Nhs (NHS actin remodeling regulator), Mus musculus [B1AV60]

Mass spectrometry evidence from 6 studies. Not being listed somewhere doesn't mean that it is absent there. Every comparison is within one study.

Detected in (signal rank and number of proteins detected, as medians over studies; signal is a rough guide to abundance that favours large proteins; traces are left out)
* kidney tubules — no. 3400 of 6100 (2 studies, 2900 to 3800)
* kidney — no. 5000 of 11000 (1 study)
* hepatoma cells — no. 5300 of 8600 (1 study)
* brain — no. 6000 of 11000 (1 study)
* liver — no. 6700 of 11000 (1 study)

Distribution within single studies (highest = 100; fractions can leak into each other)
* kidney 100, brain 66, liver 44

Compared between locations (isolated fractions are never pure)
* kidney vs brain, in Mus musculus: 1.5x higher (n=2)
* kidney vs liver, ZT4, in Mus musculus nuclear extract: quantified only in Kidney ZT4 (n=3)

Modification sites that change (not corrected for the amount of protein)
* S412 phosphorylation (B1AV60): insulin (100 nM, 10 min) vs no insulin, in dexamethasone-treated cells, in mouse 3T3-L1 adipocytes differentiated in culture: 3.6x lower (n=4)